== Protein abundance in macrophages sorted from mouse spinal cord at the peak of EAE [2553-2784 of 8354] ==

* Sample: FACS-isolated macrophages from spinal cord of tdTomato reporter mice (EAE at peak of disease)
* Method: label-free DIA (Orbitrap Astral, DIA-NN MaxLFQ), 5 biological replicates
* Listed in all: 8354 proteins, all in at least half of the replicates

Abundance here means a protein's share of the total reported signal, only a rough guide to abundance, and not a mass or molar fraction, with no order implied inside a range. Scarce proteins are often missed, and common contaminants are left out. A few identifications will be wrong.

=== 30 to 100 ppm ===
Symbol,Protein id,Description
Aars2,Q14CH7,"Alanine--tRNA ligase, mitochondrial"
Adap2,Q8R2V5,Arf-GAP with dual PH domain-containing protein 2
Add3,Q9QYB5,Gamma-adducin
Agpat4,Q8K4X7,1-acyl-sn-glycerol-3-phosphate acyltransferase delta
Ahctf1,Q8CJF7,Protein ELYS
Ano6,Q6P9J9,Anoctamin-6
Arfgap2,Q99K28,ADP-ribosylation factor GTPase-activating protein 2
Arg2,O08691,"Arginase-2, mitochondrial"
Arl11,Q6P3A9,ADP-ribosylation factor-like protein 11
Ash2l,Q91X20,Set1/Ash2 histone methyltransferase complex subunit ASH2
Bag6,Q9Z1R2,Large proline-rich protein BAG6
Bmp2k,Q91Z96,BMP-2-inducible protein kinase
Brd2,Q7JJ13,Bromodomain-containing protein 2
Brix1,Q9DCA5,Ribosome biogenesis protein BRX1 homolog
Bst2,Q8R2Q8,Bone marrow stromal antigen 2
Ca2,P00920,Carbonic anhydrase 2
Capn7,Q9R1S8,Calpain-7
Casp7,P97864,Caspase-7
Ccdc25,Q78PG9,Coiled-coil domain-containing protein 25
Cd63,P41731,CD63 antigen
Ckmt1,P30275,"Creatine kinase U-type, mitochondrial"
Clcc1,Q99LI2,Chloride channel CLIC-like protein 1
Clns1a,Q61189,Methylosome subunit pICln
Cnot9,Q9JKY0,CCR4-NOT transcription complex subunit 9
Cog4,Q8R1U1,Conserved oligomeric Golgi complex subunit 4
Cpox,P36552,"Oxygen-dependent coproporphyrinogen-III oxidase, mitochondrial"
Csnk2b,P67871,Casein kinase II subunit beta
Ctcf,Q61164,Transcriptional repressor CTCF
Cyp20a1,Q8BKE6,Cytochrome P450 20A1
Daglb,Q91WC9,Diacylglycerol lipase-beta
Ddrgk1,Q80WW9,DDRGK domain-containing protein 1
Ddx54,Q8K4L0,ATP-dependent RNA helicase DDX54
Dnajc2,P54103,DnaJ homolog subfamily C member 2
Dpy19l1,A6X919,Protein C-mannosyl-transferase DPY19L1
Eif2b4,Q61749,Translation initiation factor eIF2B subunit delta
Emc8,O70378,ER membrane protein complex subunit 8
Eps15,P42567,Epidermal growth factor receptor substrate 15
Exoc4,O35382,Exocyst complex component 4
Fcgr3,P08508,Low affinity immunoglobulin gamma Fc region receptor III
Fdxr,Q61578,"NADPH:adrenodoxin oxidoreductase, mitochondrial"
Fkbp3,Q62446,Peptidyl-prolyl cis-trans isomerase FKBP3
Ftl1,P29391,Ferritin light chain 1
Gga1,Q8R0H9,ADP-ribosylation factor-binding protein GGA1
Glb1,P23780,Beta-galactosidase
Golt1b,Q9CR60,Vesicle transport protein GOT1B
Hdac6,Q9Z2V5,Protein deacetylase HDAC6
Hras,Q61411,GTPase HRas
Ipo8,Q7TMY7,Importin-8
Isoc2a,P85094,Isochorismatase domain-containing protein 2A
Itsn2,Q9Z0R6,Intersectin-2
Jak1,P52332,Tyrosine-protein kinase JAK1
Klhdc4,Q921I2,Kelch domain-containing protein 4
Lmbrd1,Q8K0B2,Lysosomal cobalamin transport escort protein LMBD1
Lrch1,P62046,Leucine-rich repeat and calponin homology domain-containing protein 1
Lrrk1,Q3UHC2,Leucine-rich repeat serine/threonine-protein kinase 1
Ly86,O88188,Lymphocyte antigen 86
Lypla1,P97823,Acyl-protein thioesterase 1
Maea,Q4VC33,E3 ubiquitin-protein transferase MAEA
Mbnl2,Q8C181,Muscleblind-like protein 2
Mef2d,Q63943,Myocyte-specific enhancer factor 2D
Mesd,Q9ERE7,LRP chaperone MESD
Mmgt1,Q8K273,ER membrane protein complex subunit 5
Mob2,Q8VI63,MOB kinase activator 2
Mon2,Q80TL7,Protein MON2 homolog
Mtmr6,Q8VE11,"Phosphatidylinositol-3,5-bisphosphate 3-phosphatase MTMR6"
Mtx1,P47802,Metaxin-1
Naxe,Q8K4Z3,NAD(P)H-hydrate epimerase
Nbeal2,Q6ZQA0,Neurobeachin-like protein 2
Ncbp3,Q8BZR9,Nuclear cap-binding protein subunit 3
Ndufc2,Q9CQ54,NADH dehydrogenase [ubiquinone] 1 subunit C2
Npc2,Q9Z0J0,NPC intracellular cholesterol transporter 2
Nrde2,Q80XC6,Nuclear exosome regulator NRDE2
Nup188,Q6ZQH8,Nucleoporin NUP188
Pald1,P70261,Paladin
Parn,Q8VDG3,Poly(A)-specific ribonuclease PARN
Pcyox1l,Q8C7K6,Prenylcysteine oxidase 1-like
Pdcd4,Q61823,Programmed cell death protein 4
Pelp1,Q9DBD5,"Proline-, glutamic acid- and leucine-rich protein 1"
Pepd,Q11136,Xaa-Pro dipeptidase
Pes1,Q9EQ61,Pescadillo homolog
Pfkfb2,P70265,"6-phosphofructo-2-kinase/fructose-2,6-bisphosphatase 2"
Phpt1,Q9DAK9,14 kDa phosphohistidine phosphatase
Pip4k2c,Q91XU3,Phosphatidylinositol 5-phosphate 4-kinase type-2 gamma
Plpbp,Q9Z2Y8,Pyridoxal phosphate homeostasis protein
Ppp1r21,Q3TDD9,Protein phosphatase 1 regulatory subunit 21
Ppwd1,Q8CEC6,Peptidylprolyl isomerase domain and WD repeat-containing protein 1
Ptk2b,Q9QVP9,Protein-tyrosine kinase 2-beta
Rae1,Q8C570,mRNA export factor
Rmc1,Q8VC42,Regulator of MON1-CCZ1 complex
Rpap3,Q9D706,RNA polymerase II-associated protein 3
Rrp12,Q6P5B0,RRP12-like protein
Sec61g,P60060,Protein transport protein Sec61 subunit gamma
Sema4d,O09126,Semaphorin-4D
Sephs1,Q8BH69,"Selenide, water dikinase 1"
Sf3a2,Q62203,Splicing factor 3A subunit 2
Slc25a10,Q9QZD8,Mitochondrial dicarboxylate carrier
Smarcc1,P97496,SWI/SNF complex subunit SMARCC1
Snw1,Q9CSN1,SNW domain-containing protein 1
Snx17,Q8BVL3,Sorting nexin-17
Srp9,P49962,Signal recognition particle 9 kDa protein
Strn3,Q9ERG2,Striatin-3
Stxbp1,O08599,Syntaxin-binding protein 1
Syne2,Q6ZWQ0,Nesprin-2
Tbl1x,Q9QXE7,F-box-like/WD repeat-containing protein TBL1X
Thoc1,Q8R3N6,THO complex subunit 1
Tmem230,Q8CIB6,Transmembrane protein 230
Top3b,Q9Z321,DNA topoisomerase 3-beta-1
Tor1a,Q9ER39,Torsin-1A
Traf6,P70196,TNF receptor-associated factor 6
Trim16,Q99PP9,Tripartite motif-containing protein 16
Txndc12,Q9CQU0,Thioredoxin domain-containing protein 12
Uba5,Q8VE47,Ubiquitin-like modifier-activating enzyme 5
Ube2d2,P62838,Ubiquitin-conjugating enzyme E2 D2
Ube2h,P62257,Ubiquitin-conjugating enzyme E2 H
Ubl5,Q9EPV8,Ubiquitin-like protein 5
Ufd1,P70362,Ubiquitin recognition factor in ER-associated degradation protein 1
Virma,A2AIV2,Protein virilizer homolog
Vps45,P97390,Vacuolar protein sorting-associated protein 45
Washc2,Q6PGL7,WASH complex subunit 2
Wdr33,Q8K4P0,pre-mRNA 3' end processing protein WDR33
Zfyve19,Q9DAZ9,Abscission/NoCut checkpoint regulator

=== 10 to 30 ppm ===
Gene,Accession,Description
Abcc4,E9Q236,ATP-binding cassette sub-family C member 4
Acss1,Q99NB1,"Acetyl-coenzyme A synthetase 2-like, mitochondrial"
Akap13,E9Q394,A-kinase anchor protein 13
Aqr,Q8CFQ3,RNA helicase aquarius
Bet1,O35623,BET1 homolog
Cbr1,P48758,Carbonyl reductase [NADPH] 1
Cd1d1,P11609,Antigen-presenting glycoprotein CD1d1
Cds2,Q99L43,Phosphatidate cytidylyltransferase 2
Cdv3,Q4VAA2,Protein CDV3
Cebpb,P28033,CCAAT/enhancer-binding protein beta
Celf1,P28659,CUGBP Elav-like family member 1
Celf2,Q9Z0H4,CUGBP Elav-like family member 2
Cenpa,O35216,Histone H3-like centromeric protein A
Cfb,P04186,Complement factor B
Clec6a,Q9JKF4,C-type lectin domain family 6 member A
Cpne2,P59108,Copine-2
Csnk1d,Q9DC28,Casein kinase I isoform delta
Ctr9,Q62018,RNA polymerase-associated protein CTR9 homolog
Cyp51a1,Q8K0C4,Lanosterol 14-alpha demethylase
Dbt,P53395,"Lipoamide acyltransferase component of branched-chain alpha-keto acid dehydrogenase complex, mitochondrial"
Denr,Q9CQJ6,Density-regulated protein
Dnaja1,P63037,DnaJ homolog subfamily A member 1
Dnajc11,Q5U458,DnaJ homolog subfamily C member 11
Dr1,Q91WV0,Protein Dr1
Eefsec,Q9JHW4,Selenocysteine-specific elongation factor
Efl1,Q8C0D5,Elongation factor-like GTPase 1
Eif1,P48024,Eukaryotic translation initiation factor 1
Exoc3,Q6KAR6,Exocyst complex component 3
Fam114a2,Q8VE88,Protein FAM114A2
Fam3c,Q91VU0,Protein FAM3C
Fbxo6,Q9QZN4,F-box only protein 6
Fmr1,P35922,Fragile X messenger ribonucleoprotein 1
Foxk1,P42128,Forkhead box protein K1
Gabarapl2,P60521,Gamma-aminobutyric acid receptor-associated protein-like 2
Glo1,Q9CPU0,Lactoylglutathione lyase
Golm1,Q91XA2,Golgi membrane protein 1
Gpm6a,P35802,Neuronal membrane glycoprotein M6-a
Gtf2a2,Q80ZM7,Transcription initiation factor IIA subunit 2
Gtf2b,P62915,Transcription initiation factor IIB
Hars2,Q99KK9,"Histidine--tRNA ligase, mitochondrial"
Hdhd2,Q3UGR5,Haloacid dehalogenase-like hydrolase domain-containing protein 2
Hnrnpdl,Q9Z130,Heterogeneous nuclear ribonucleoprotein D-like
Htatsf1,Q8BGC0,17S U2 SnRNP complex component HTATSF1
Htt,P42859,Huntingtin
Irf8,P23611,Interferon regulatory factor 8
Itga1,Q3V3R4,Integrin alpha-1
Manba,Q8K2I4,Beta-mannosidase
Map4k1,P70218,Mitogen-activated protein kinase kinase kinase kinase 1
Memo1,Q91VH6,Protein MEMO1
Mlf2,Q99KX1,Myeloid leukemia factor 2
Mt-Cyb,P00158,Cytochrome b
Mug1,P28665,Murinoglobulin-1
Ncstn,P57716,Nicastrin
Ndufs5,Q99LY9,NADH dehydrogenase [ubiquinone] iron-sulfur protein 5
Nlrc4,Q3UP24,NLR family CARD domain-containing protein 4
Nrf1,Q9WU00,Nuclear respiratory factor 1
Orc3,Q9JK30,Origin recognition complex subunit 3
Oxa1l,Q8BGA9,Mitochondrial inner membrane protein OXA1L
P01634,P01634,Ig kappa chain V-V region MOPC 21
Pabpn1,Q8CCS6,Polyadenylate-binding protein 2
Pafah1b3,Q61205,Platelet-activating factor acetylhydrolase IB subunit alpha1
Pak1ip1,Q9DCE5,p21-activated protein kinase-interacting protein 1
Parvb,Q9ES46,Beta-parvin
Pcif1,P59114,mRNA (2'-O-methyladenosine-N(6)-)-methyltransferase
Pcnt,P48725,Pericentrin
Pdap1,Q3UHX2,28 kDa heat- and acid-stable phosphoprotein
Pdcd6,P12815,Programmed cell death protein 6
Pik3ap1,Q9EQ32,Phosphoinositide 3-kinase adapter protein 1
Pip4k2b,Q80XI4,Phosphatidylinositol 5-phosphate 4-kinase type-2 beta
Pkn2,Q8BWW9,Serine/threonine-protein kinase N2
Plcb3,P51432,"1-phosphatidylinositol 4,5-bisphosphate phosphodiesterase beta-3"
Pofut1,Q91ZW2,GDP-fucose protein O-fucosyltransferase 1
Poglut1,Q8BYB9,Protein O-glucosyltransferase 1
Pold2,O35654,DNA polymerase delta subunit 2
Ppan,Q91YU8,Suppressor of SWI4 1 homolog
Ppp1r18,Q8BQ30,Phostensin
Ppp2r2d,Q925E7,Serine/threonine-protein phosphatase 2A 55 kDa regulatory subunit B delta isoform
Ppp2r5c,Q60996,Serine/threonine-protein phosphatase 2A 56 kDa regulatory subunit gamma isoform
Prp4k,Q61136,Serine/threonine-protein kinase PRP4 homolog
Ptprj,Q64455,Receptor-type tyrosine-protein phosphatase eta
Pus10,Q9D3U0,tRNA pseudouridine synthase Pus10
Qki,Q9QYS9,KH domain-containing RNA-binding protein QKI
Rbm28,Q8CGC6,RNA-binding protein 28
Rfc5,Q9D0F6,Replication factor C subunit 5
Rhot1,Q8BG51,Mitochondrial Rho GTPase 1
Rint1,Q8BZ36,RAD50-interacting protein 1
Scimp,Q3UU41,SLP adapter and CSK-interacting membrane protein
Slc15a3,Q8BPX9,Solute carrier family 15 member 3
Slc29a3,Q99P65,Equilibrative nucleoside transporter 3
Slc35c1,Q8BLX4,GDP-fucose transporter 1
Slc6a11,P31650,Sodium- and chloride-dependent GABA transporter 3
Slc7a5,Q9Z127,Large neutral amino acids transporter small subunit 1
Smarce1,O54941,SWI/SNF-related matrix-associated actin-dependent regulator of chromatin subfamily E member 1
Snx4,Q91YJ2,Sorting nexin-4
Sowahc,Q8C0J6,Ankyrin repeat domain-containing protein SOWAHC
Tbc1d2b,Q3U0J8,TBC1 domain family member 2B
Tbk1,Q9WUN2,Serine/threonine-protein kinase TBK1
Tmem179b,Q9CY24,Transmembrane protein 179B
Tmx2,Q9D710,Thioredoxin-related transmembrane protein 2
Tp53bp1,P70399,TP53-binding protein 1
Trappc6b,Q9D289,Trafficking protein particle complex subunit 6B
Uba3,Q8C878,NEDD8-activating enzyme E1 catalytic subunit
Ube2v1,Q9CZY3,Ubiquitin-conjugating enzyme E2 variant 1
Uchl3,Q9JKB1,Ubiquitin carboxyl-terminal hydrolase isozyme L3
Unc119,Q9Z2R6,Protein unc-119 homolog A
Vrk3,Q8K3G5,Serine/threonine-protein kinase VRK3
Xpo4,Q9ESJ0,Exportin-4
Ypel5,P62700,Protein yippee-like 5
Zbtb14,Q08376,Zinc finger and BTB domain-containing protein 14
Zc3h13,E9Q784,Zinc finger CCCH domain-containing protein 13
Zgpat,Q8VDM1,Zinc finger CCCH-type with G patch domain-containing protein